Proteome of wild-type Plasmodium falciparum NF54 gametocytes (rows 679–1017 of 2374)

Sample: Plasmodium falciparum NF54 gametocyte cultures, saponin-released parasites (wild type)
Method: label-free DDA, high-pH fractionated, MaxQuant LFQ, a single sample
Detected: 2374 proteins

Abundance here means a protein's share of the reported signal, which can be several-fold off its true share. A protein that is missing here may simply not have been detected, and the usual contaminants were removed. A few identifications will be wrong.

PF3D7_1343300 (CDT1-like protein, putative): 140 ppm; PFL0780w (Glycerol-3-phosphate dehydrogenase): 140 ppm; PFF0575c (Uncharacterized protein): 140 ppm; PFF1055c (Signal recognition particle subunit SRP68, putative): 140 ppm; GAP45 (Glideosome-associated protein 45): 140 ppm; PF11_0405 (AAA family ATPase, putative): 140 ppm; PF11_0438 (60S ribosomal protein L35ae, putative): 140 ppm; PF13_0358 (Mitochondrial import inner membrane translocase subunit TIM9, putative): 140 ppm; PF14_0225 (Uncharacterized protein): 140 ppm; MAL13P1.40 (Uncharacterized protein): 140 ppm; PFL0730w (SUN domain-containing protein, putative): 130 ppm; PF14_0137 (DnaJ protein, putative): 130 ppm; VIT (Vacuolar iron transporter): 130 ppm; PFI0740c (SUMO-conjugating enzyme UBC9): 130 ppm; PF3D7_1005500 (Regulator of nonsense transcripts 1, putative): 130 ppm; PF11_0384 (CLPTM1 domain-containing protein, putative): 130 ppm; PfLigI (DNA ligase): 130 ppm; PF14_0090 (DNA damage-inducible protein 1, putative): 130 ppm; PfPKAc (cAMP-dependent protein kinase catalytic subunit): 130 ppm; MAHRP1 (Membrane associated histidine-rich protein 1): 130 ppm; PF11_0266 (Small nuclear ribonucleoprotein Sm D1): 130 ppm; PFE0270c (DNA mismatch repair protein): 130 ppm; PF3D7_1006100 (CCR4-NOT transcription complex subunit 5, putative): 130 ppm; PFI0315c (Dynein intermediate light chain, putative): 130 ppm; PF11_0121 (Acylphosphatase): 130 ppm; PFL0895c (Dynamin-like protein, putative): 130 ppm; RAP2 (Rhoptry-associated protein 2): 130 ppm; PF13_0049 (60S ribosomal protein L24, putative): 130 ppm; MSP8 (Merozoite surface protein 8): 130 ppm.
PFC0775w (40S ribosomal protein S11, putative): 130 ppm; MAL13P1.120 (Splicing factor 1): 130 ppm; PFE0050w (Uncharacterized protein): 130 ppm; PF3D7_0720700 (Phosphoinositide-binding protein, putative): 130 ppm; PfPast-1 (EH domain-containing protein): 130 ppm; PFC0805w (DNA-directed RNA polymerase subunit): 130 ppm; PF14_0282 (Acid phosphatase, putative): 130 ppm; MAL13P1.343 (26S proteasome regulatory subunit RPN11): 130 ppm; gS (Glutathione synthetase): 130 ppm; MAL13P1.92 (40S ribosomal protein S19): 130 ppm; PFL0715w (Uncharacterized protein): 130 ppm; PF14_0585 (40S ribosomal protein S28e, putative): 130 ppm; PFC0105w (Serine/threonine protein kinase): 130 ppm; PF14_0540 (Armadillo repeat protein): 130 ppm; ALBA2 (DNA/RNA-binding protein ALBA2): 130 ppm; m26-32-10 (Malaria antigen): 130 ppm; PF08_0063 (Chaperone protein ClpB1): 130 ppm; PF13_0023 (Probable DNA-directed RNA polymerase II subunit RPB11): 120 ppm; PFL1480w (Protein transport protein SEC13): 120 ppm; PF11_0225 (Protein GCN20): 120 ppm; PFE0645w (Uncharacterized protein): 120 ppm; SUB2 (Subtilisin-like protease 2): 120 ppm; PF11_0463 (Coatomer subunit gamma): 120 ppm; PF07_0023 (DNA helicase): 120 ppm; MAL13P1.163 (ER lumen protein retaining receptor 1, putative): 120 ppm; PF10_0066 (Phosducin-like protein 3, putative): 120 ppm; PFE0640w (AKAP-like protein): 120 ppm; PFL0530c (Kelch domain-containing protein): 120 ppm; PFL1665c (Uncharacterized protein): 120 ppm.
PF10_0081 (26S protease regulatory subunit 4, putative): 120 ppm; PF14_0068 (rRNA 2-O-methyltransferase fibrillarin, putative): 120 ppm; PFC0570c (Uncharacterized protein): 120 ppm; PF14_0384 (Allantoicase): 120 ppm; PF13_0274 (Vacuolar fusion protein MON1, putative): 120 ppm; PF07_0095 (tRNA(His) guanylyltransferase): 120 ppm; PF10_0334 (Succinate dehydrogenase [ubiquinone] flavoprotein subunit, mitochondrial): 120 ppm; PFI1025w (U4/U6 snRNA-associated-splicing factor, putative): 120 ppm; PF07_0043 (60S ribosomal protein L34): 120 ppm; PF13_0296 (Splicing factor subunit): 120 ppm; MAL13P1.63 (Eukaryotic translation initation factor 4 gamma): 120 ppm; ICP (Falstatin): 120 ppm; PfSAMS (S-adenosylmethionine synthase): 120 ppm; HT1 (Hexose transporter 1): 120 ppm; MAL8P1.105 (ER membrane protein complex subunit 1): 120 ppm; PFF0220w (GYF domain-containing protein): 120 ppm; PFI0965w (Pyridoxal phosphate homeostasis protein): 120 ppm; PFA_0555c (UMP-CMP kinase, putative): 120 ppm; PF10_0205 (Uncharacterized protein): 110 ppm; PfGK (Guanylate kinase): 110 ppm; PFF1110c (Nuclear polyadenylated RNA-binding protein NAB2, putative): 110 ppm; PFF1470c (DNA-directed DNA polymerase): 110 ppm; PFD0880w (Eukaryotic translation initiation factor 3 subunit M): 110 ppm; PF3D7_1467600 (Uncharacterized protein): 110 ppm; PFF0105w (MYND-type zinc finger protein, putative): 110 ppm; PF14_0493 (Sortilin): 110 ppm; PFL0470w (Probable cytosolic iron-sulfur protein assembly protein CIAO1 homolog): 110 ppm; PFI0385c (Plasma membrane protein 1, putative): 110 ppm; PFI0935w (DnaJ protein, putative): 110 ppm.
PFI0970c (TLD domain-containing protein): 110 ppm; PF3D7_1036900 (Uncharacterized protein): 110 ppm; MAL7P1.204 (Uncharacterized protein): 110 ppm; PF3D7_0524400 (Ribosome-interacting GTPase 1, putative): 110 ppm; PFF0175c (AT-rich interactive domain-containing protein, putative): 110 ppm; PF14_0100 (CTP synthase): 110 ppm; PF11_0084 (Intu_longin_1 domain-containing protein): 110 ppm; PF10_0218 (Citrate synthase): 110 ppm; PFE0245c (MMS19-like protein, putative): 110 ppm; PF3D7_0109950 (Uncharacterized protein): 110 ppm; ETRAMP8 (Early transcribed membrane protein 8): 110 ppm; PFE1320w (Suf domain-containing protein): 110 ppm; PFI0820c (RNA-binding protein musashi, putative): 110 ppm; PF13_0302 (Phosphatase 2A regulatory subunit-related protein, putative): 110 ppm; PFL0310c (Eukaryotic translation initiation factor 3 subunit C): 110 ppm; PF3D7_1368900 (Arabinogalactan protein): 110 ppm; Rab2 (Ras-related protein Rab-2): 110 ppm; PFC0740c (RING-type E3 ubiquitin transferase): 110 ppm; PF10_0213 (PHAX domain-containing protein, putative): 110 ppm; PFL0415w (Acyl carrier protein, mitochondrial, putative): 110 ppm; PF14_0277 (Coatomer subunit beta, putative): 110 ppm; PF11_0094 (Uncharacterized protein): 110 ppm; MAL7P1.19 (E3 ubiquitin-protein ligase): 110 ppm; PFL1510c (TOG domain-containing protein): 110 ppm; PFE1355c (Ubiquitin carboxyl-terminal hydrolase): 110 ppm; PF11_0232 (Uncharacterized protein): 110 ppm; FPPCON_ENSBTAP00000032840 (Contaminant: Similar 80% to APOB_HUMAN Apolipoprotein B-100): 110 ppm; MAL8P1.23 (HECT-like E3 ubiquitin ligase, putative): 110 ppm; PF3D7_0831700 (Heat shock protein 70): 110 ppm.
PF14_0706 (Nucleoporin NUP116/NSP116, putative): 110 ppm; PFD1170c (PRESAN domain-containing protein): 110 ppm; PFC0475c (Phosphatidylinositol 3- and 4-kinase, putative): 110 ppm; PFF1150w (Ribonuclease): 110 ppm; PFA_0240w (Major facilitator superfamily-related transporter, putative): 110 ppm; PFA_0210c (StAR-related lipid transfer protein): 110 ppm; PF10_0045 (WD repeat-containing protein, putative): 110 ppm; PFE1265w (7-helix-1 protein): 110 ppm; Pgt1 (mRNA guanylyltransferase): 110 ppm; PF11_0207 (Uncharacterized protein PF3D7_1120000): 100 ppm; PFF1485w (DUF4205 domain-containing protein): 100 ppm; PF14_0204 (Uncharacterized protein): 100 ppm; PF3D7_1251000 (HSP20-like chaperone, putative): 100 ppm; PFL2120w (N-alpha-acetyltransferase 15, NatA auxiliary subunit, putative): 100 ppm; PFF0765c (Conserved oligomeric Golgi complex subunit 4, putative): 100 ppm; PF10_0107 (Inner membrane complex sub-compartment protein 1): 100 ppm; PFI0190w (60S ribosomal protein L32): 100 ppm; PFL1620w (Asparagine and aspartate rich protein 1): 100 ppm; PFF0100w (ATP-dependent RNA helicase, putative): 100 ppm; PF11_0111 (RNA-binding protein, putative): 100 ppm; PF14_0679 (Inorganic anion exchanger, inorganic anion antiporter): 100 ppm; PF14_0338 (Ataxin-2 like protein, putative): 100 ppm; MAL13P1.75 (Pinin/SDK/MemA domain-containing protein, putative): 100 ppm; PFI0530c (DNA primase large subunit): 100 ppm; PF10_0041 (U5 small nuclear ribonucleoprotein component, putative): 100 ppm; MAL8P1.131 (YEATS domain-containing protein, putative): 100 ppm; PF11_0385 (UVB-resistance protein UVR8 homologue): 100 ppm; cpsSII (Carbamoyl phosphate synthetase): 100 ppm; PF14_0288 (Cytochrome c oxidase subunit 2, putative): 100 ppm.
PF14_0058 (Tubby domain-containing protein, putative): 100 ppm; PF3D7_1364400 (Uncharacterized protein): 100 ppm; PF10_0278 (Ribosome production factor 2 homolog): 100 ppm; PFF0885w (60S ribosomal protein L27a, putative): 100 ppm; PF10_0071 (Rho GTPase-activating protein, putative): 100 ppm; PF11_0526 (RNA transcription, translation and transport factor protein, putative): 100 ppm; PFI1130c (DNA-directed RNA polymerase II subunit RPB3, putative): 100 ppm; PFA_0300c (V-type proton ATPase subunit C): 100 ppm; PFF1350c (Acetyl-CoA synthetase, putative): 100 ppm; PFL0445w (Protein phosphatase PPM11, putative): 100 ppm; PFI1525w (PUB domain-containing protein, putative): 100 ppm; PF14_0656 (Splicing factor U2AF large subunit, putative): 100 ppm; PFI0220w (Prefoldin subunit 4): 100 ppm; PF11_0229 (GPI transamidase component GPI16, putative): 100 ppm; PF14_0105 (Uncharacterized protein): 100 ppm; PFC0165w (Spindle pole body protein, putative): 99 ppm; PF14_0752 (PRESAN domain-containing protein): 99 ppm; PF14_0573 (Biotin--protein ligase 2): 99 ppm; PF07_0010 (Uncharacterized protein): 99 ppm; PF3D7_1344900 (Uncharacterized protein): 98 ppm; PFB0865w (Small nuclear ribonucleoprotein Sm D2): 98 ppm; PF14_0366 (DNA primase small subunit): 98 ppm; PF14_0059 (Transcription elongation factor SPT6, putative): 98 ppm; PF14_0034 (Translocation associated membrane protein, putative): 98 ppm; PF08_0006 (Prohibitin): 97 ppm; LytB (4-hydroxy-3-methylbut-2-enyl diphosphate reductase, apicoplast): 97 ppm; RAP3 (Rhoptry-associated protein 3): 97 ppm; PFF1265w (Oxidoreductase, short-chain dehydrogenase family, putative): 97 ppm; PF3D7_1349500 (Uncharacterized protein): 97 ppm.
PFB0585w (Arginyl-tRNA--protein transferase): 97 ppm; PFL0660w (Dynein light chain): 97 ppm; PFF0825c (Mitochondrial import receptor subunit TOM40, putative): 97 ppm; PF10_0370 (Enhancer of rudimentary homolog): 96 ppm; PFI1150w (Uncharacterized protein): 96 ppm; PF13_0062 (AP-1 complex subunit mu-1): 96 ppm; PF3D7_0801400 (Uncharacterized protein): 96 ppm; PFD0180c (Pre-mRNA-splicing factor CLF1, putative): 95 ppm; PFE1020w (U6 snRNA-associated Sm-like protein LSm2): 95 ppm; PF10_0124 (Protein-serine/threonine phosphatase): 95 ppm; PF11_0291 (Uncharacterized protein): 95 ppm; MAL8P1.34 (Uncharacterized protein): 95 ppm; PFI0355c (ATP-dependent protease ATPase subunit ClpY): 94 ppm; MAL13P1.278 (Serine/threonine protein kinase, putative): 94 ppm; FP3 (Falcipain-3): 94 ppm; SEY1 (Protein SEY1 homolog): 94 ppm; PF10_0372 (Antigen UB05): 94 ppm; MAL8P1.43 (U5 small nuclear ribonucleoprotein 40 kDa protein, putative): 94 ppm; MAL13P1.13 (Helicase ATP-binding domain-containing protein): 94 ppm; PF3D7_1472200 (Histone deacetylase, putative): 94 ppm; PFD0465c (NAD(P)-binding protein, putative): 94 ppm; PF10_0225 (Uridine 5-monophosphate synthase): 94 ppm; PF14_0617 (Cytochrome c oxidase subunit ApiCOX25, putative): 93 ppm; SPC25 (Signal peptidase complex subunit 2): 92 ppm; PF10_0232 (Chromodomain-helicase-DNA-binding protein 1 homolog, putative): 92 ppm; PFF1480w (Ribosome biogenesis protein YTM1, putative): 92 ppm; PF3D7_1345800 (Uncharacterized protein): 92 ppm; PF3D7_0608310 (Sorting assembly machinery 50 kDa subunit, putative): 92 ppm; PF14_0536 (Uncharacterized protein): 92 ppm.
PFL2190c (Kinesin, putative): 92 ppm; PFL1180w (Histone chaperone ASF1, putative): 92 ppm; MAL13P1.45 (U4/U6 small nuclear ribonucleoprotein PRP3, putative): 92 ppm; PF14_0407 (Protein transport protein SEC7, putative): 91 ppm; PF3D7_0929700 (Uncharacterized protein): 91 ppm; PF14_0360 (Eukaryotic translation initiation factor 2A): 91 ppm; MAL13P1.289 (Exosome complex exonuclease RRP44): 91 ppm; PF14_0492 (Calcineurin subunit B): 90 ppm; PF14_0735 (Uncharacterized protein): 90 ppm; PFA_0315w (Pre-rRNA-processing protein TSR2, putative): 90 ppm; PF11_0212 (tRNA nucleotidyltransferase, putative): 90 ppm; PF13_0350 (Signal recognition particle receptor subunit alpha, putative): 90 ppm; MAL8P1.127 (Uncharacterized protein): 90 ppm; PFI0435c (START domain-containing protein): 90 ppm; PF14_0361 (Translocation protein SEC62): 90 ppm; PF14_0316 (DNA topoisomerase 2): 89 ppm; PF11_0280 (Sm protein F): 89 ppm; PF13_0032 (Alpha/beta hydrolase): 89 ppm; PF10_0085 (Nucleolar protein 5, putative): 89 ppm; MAL8P1.108 (Protein phosphatase PPM7, putative): 89 ppm; PFI0225w (Ubiquitinyl hydrolase 1): 89 ppm; PF11_0375 (Signal recognition particle subunit SRP72, putative): 89 ppm; PF10_0374 (Gametocyte-specific protein): 88 ppm; PF11_0274 (Mediator of RNA polymerase II transcription subunit 21, putative): 88 ppm; PF14_0631 (Early gametocyte enriched phosphoprotein EGXP): 88 ppm; DHPS (Hydroxymethyldihydropterin pyrophosphokinase-dihydropteroate synthase): 88 ppm; PFI0705w (At4g15545-like C-terminal domain-containing protein): 88 ppm; PFI0475w (Small nuclear ribonucleoprotein Sm D3): 88 ppm; PF14_0350 (N-acetyltransferase, GNAT family, putative): 88 ppm.
Pfsec23 (Protein transport protein SEC23): 88 ppm; PF14_0052 (COBW domain-containing protein 1, putative): 87 ppm; PF3D7_1323800 (Vacuolar protein sorting-associated protein 52, putative): 86 ppm; PF13_0061 (ATP synthase subunit gamma): 86 ppm; PF10_0067 (Uncharacterized protein): 86 ppm; PF13_0102 (Translocation protein SEC63, putative): 86 ppm; PF13_0121 (Dihydrolipoyllysine-residue succinyltransferase): 86 ppm; PFE0710w (Uncharacterized protein): 85 ppm; PF3D7_1369500 (Uncharacterized protein): 85 ppm; PFE1095w (Uncharacterized protein): 85 ppm; MAL8P1.52 (Uncharacterized protein): 84 ppm; PFD0250c (Protein transport protein Sec24B, putative): 84 ppm; MAL13P1.55 (Cytochrome c, putative): 84 ppm; MAL13P1.35 (U1 small nuclear ribonucleoprotein A, putative): 84 ppm; PF08_0075 (60S ribosomal protein L13): 84 ppm; MAL7P1.114 (Rhoptry protein, putative): 84 ppm; PF07_0093 (Uncharacterized protein): 83 ppm; PFA_0450c (Cleavage and polyadenylation specificity factor subunit 5): 83 ppm; Sec61 (Protein transport protein SEC61 subunit alpha): 83 ppm; PF14_0022 (Exopolyphosphatase): 83 ppm; PF14_0072 (Multifunctional methyltransferase subunit TRM112, putative): 83 ppm; PFF0790c (Uncharacterized protein): 83 ppm; MAL7P1.158 (Signal recognition particle subunit SRP9): 82 ppm; PF14_0674 (Asparagine-rich protein): 82 ppm; PFS47 (Female gametocyte surface protein P47): 82 ppm; PfOPRT (Orotate phosphoribosyltransferase): 82 ppm; PF14_0602 (DNA polymerase alpha subunit B): 82 ppm; PFF0250w (RNA-binding protein, putative): 82 ppm; PF11_0439 (Methyltransferase, putative): 82 ppm.
PFA_0535c (Kinesin-8, putative): 82 ppm; PFF0515c (Aminoacyl-tRNA hydrolase): 81 ppm; MAL13P1.64 (Ubiquitin-like protein nedd8 homologue, putative): 81 ppm; PF13_0285 (Phosphoinositide phosphatase SAC1): 81 ppm; PF11_0226 (Peptidase M16, putative): 81 ppm; PF14_0614 (Serine/threonine protein phosphatase UIS2, putative): 81 ppm; PFL1300c (Parasitophorous vacuolar protein 2): 81 ppm; PF14_0601 (Replication factor C subunit 3, putative): 81 ppm; PEPCK (Phosphoenolpyruvate carboxykinase (ATP)): 81 ppm; MAL7P1.98 (Uncharacterized protein): 81 ppm; PF3D7_1455200.1 (Methyltransferase, putative): 81 ppm; PF07_0007 (Small exported membrane protein 1): 81 ppm; PFI0860c (Pre-mRNA-splicing factor ATP-dependent RNA helicase PRP43, putative): 80 ppm; PFC0145c (CLP1 P-loop domain-containing protein, putative): 80 ppm; PFI1800w (Lysophospholipase, putative): 80 ppm; MAL8P1.62 (Ubiquitin-like domain-containing protein): 80 ppm; PF10_0293 (Transcription elongation factor SPT4, putative): 80 ppm; PF3D7_0532100 (Early transcribed membrane protein 5): 80 ppm; PFB0227c (Uncharacterized protein): 80 ppm; PF11_0359 (Coatomer subunit delta): 80 ppm; PFI1340w (Fumarate hydratase): 79 ppm; PFL0165c (TBCC domain-containing protein, putative): 79 ppm; PF14_0060 (Glycerophosphodiester phosphodiesterase): 79 ppm; PF3D7_0804500 (RAVE complex protein Rav1 C-terminal domain-containing protein): 79 ppm; PF13_0045 (40S ribosomal protein S27): 79 ppm; MAL13P1.234 (VPS13 domain-containing protein, putative): 79 ppm; PF14_0242 (Protein arginine N-methyltransferase 1): 79 ppm; MAL13P1.299 (ER membrane protein complex subunit 3): 79 ppm; PF08_0080 (PUB domain-containing protein, putative): 79 ppm.
PF14_0334 (Glutamate synthase (NADH)): 79 ppm; PFL2550w (Gametocyte erythrocyte cytosolic protein): 79 ppm; PFL0295c (DUF726-domain-containing protein): 79 ppm; MAL13P1.26 (Translational activator GCN1, putative): 78 ppm; PF10_0196 (Cytoplasmic dynein intermediate chain, putative): 78 ppm; MAL13P1.47 (ATP synthase subunit O, mitochondrial, putative): 78 ppm; PFL0665c (DNA-directed RNA polymerases I, II, and III subunit RPABC3): 78 ppm; PFL1975c (Polyadenylation factor subunit 2, putative): 78 ppm; PF13_0096 (U4/U6.U5 tri-snRNP-associated protein 2, putative): 78 ppm; MAL8P1.121:exon:1 (Coatomer subunit epsilon, putative): 78 ppm; MAL7P1.164 (AP complex subunit beta): 78 ppm; PF07_0127 (IMP1-like protein, putative): 77 ppm; PF10_0147 (FAD synthetase, putative): 77 ppm; PF13_0051 (H/ACA ribonucleoprotein complex subunit): 77 ppm; PFF0700c (60S ribosomal protein L19): 76 ppm; MAL13P1.337 (Suppressor of kinetochore protein 1, putative): 76 ppm; PF11_0287 (CRAL/TRIO domain-containing protein, putative): 76 ppm; PF08_0040 (Polyribonucleotide 5-hydroxyl-kinase Clp1, putative): 76 ppm; PFE0090w (Protein HIRA): 76 ppm; PF14_0597 (Cytochrome c1, putative): 76 ppm; PFF1315w (Ankyrin-repeat protein, putative): 75 ppm; PF14_0635 (60S ribosome subunit biogenesis protein NIP7 homolog): 75 ppm; PF13_0063 (26S protease regulatory subunit 7, putative): 75 ppm; PF10_0169 (Phosphomannomutase): 75 ppm; PFB0610c (Tetratricopeptide repeat protein, putative): 75 ppm; Rab11b (Ras-related protein Rab-11B): 74 ppm; PFC0240c (Transporter, putative): 74 ppm; PF11_0397 (Beta-catenin-like protein 1, putative): 74 ppm; PFL1240c (VAC14 domain-containing protein, putative): 74 ppm.
PF3D7_1349600 (Uncharacterized protein): 74 ppm; PFI0480w (Helicase SKI2W, putative): 74 ppm; MAL13P1.70 (Uncharacterized protein): 74 ppm; PFI1115c (Pre-mRNA-splicing factor 18): 73 ppm; PF07_0122 (Ribosome biogenesis protein BRX1, putative): 73 ppm; MAL7P1.26 (Non-specific serine/threonine protein kinase): 73 ppm; MAL7P1.126 (RNA-binding protein, putative): 73 ppm; PDI-14 (Protein disulfide-isomerase): 73 ppm; PFE1430c (Peptidyl-prolyl cis-trans isomerase): 73 ppm; PF13_0132 (60S ribosomal protein L23): 73 ppm; PFE0750c (Pre-mRNA-splicing factor CWC2, putative): 73 ppm; PF10_0230 (Uncharacterized protein): 73 ppm; PF11_0053 (Chromatin remodeling protein): 72 ppm; PFC0885c (Uncharacterized protein): 72 ppm; PF11_0057 (Radial spoke head protein, putative): 72 ppm; MAL13P1.253 (Small nuclear ribonucleoprotein E): 72 ppm; MAL13P1.257 (Uncharacterized protein): 72 ppm; PF10_0236 (ATP synthase-associated protein, putative): 72 ppm; PFE0910w (SWIB/MDM2 domain-containing protein): 72 ppm; PF3D7_1315400 (Zinc finger (CCCH type) protein, putative): 71 ppm.